**CNP (2',3'-cyclic-nucleotide 3'-phosphodiesterase), Bos taurus**

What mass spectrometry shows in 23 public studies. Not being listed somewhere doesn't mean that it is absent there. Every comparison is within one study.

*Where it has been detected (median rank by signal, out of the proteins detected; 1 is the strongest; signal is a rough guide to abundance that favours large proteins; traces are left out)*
- cerebral cortex | no. 8 of 1200 (1 study)
- arcuate nucleus | no. 140 of 4300 (1 study)
- blood serum | no. 110 of 400 (1 study)
- 8-12 cell embryo | no. 350 of 1600 (1 study)
- embryo | no. 370 of 1700 (1 study)
- 4-6 cell embryo | no. 370 of 1600 (1 study)
- testis | no. 800 of 4400 (1 study)
- peripheral blood lymphocytes | no. 530 of 1900 (1 study)
- rumen epithelium | no. 730 of 3000 (1 study)
- MDBK cells (Bos taurus with Caprine alphaherpesvirus 1) | no. 820 of 3100 (1 study)
- milk somatic cells | no. 610 of 1500 (1 study)
- MDBK cells | no. 940 of 3100 (1 study)
- myoblasts | no. 1300 of 4800 (1 study)
- blastocyst | no. 850 of 2000 (1 study)
- soft palate epithelial cells (Bos taurus with Foot-and-mouth disease virus) | no. 1100 of 2400 (1 study)
- kidney | no. 1700 of 5200 (1 study)
- anterior pituitary | no. 1500 of 3800 (1 study)
- cumulus cells | no. 1200 of 2100 (1 study)
- endometrial epithelial cells | no. 1200 of 1700 (1 study)
- granulosa cells | no. 2000 of 4100 (1 study)

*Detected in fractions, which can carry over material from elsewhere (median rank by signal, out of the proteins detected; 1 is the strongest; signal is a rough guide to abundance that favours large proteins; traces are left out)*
- seminal plasma, extracellular vesicles | no. 340 of 1800 (1 study)
- uterine fluid, extracellular vesicles | no. 470 of 2100 (1 study)
- heart, mitochondria | no. 660 of 3500 (1 study)
- rod outer segments, membranes | no. 640 of 2900 (1 study)

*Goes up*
- estrous cycle day 8-12 vs day 5-7 — corpus luteum of German Fleckvieh dairy cows — 1.7× (n=8)
- conventional differentiation medium vs undifferentiated myoblasts in myoblast medium — primary bovine myoblast lines derived from skeletal muscle and expanded in culture — 2.3× (n=2)

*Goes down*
- blastocyst vs 8-12 cell stage — pools of 4 in vivo-developed embryos from Holstein donor cows — 2.8× (n=4)
- heat inactivation after EV depletion vs no heat inactivation — small extracellular vesicles isolated by ultracentrifugation from foetal bovine serum — 2.8× (n=3)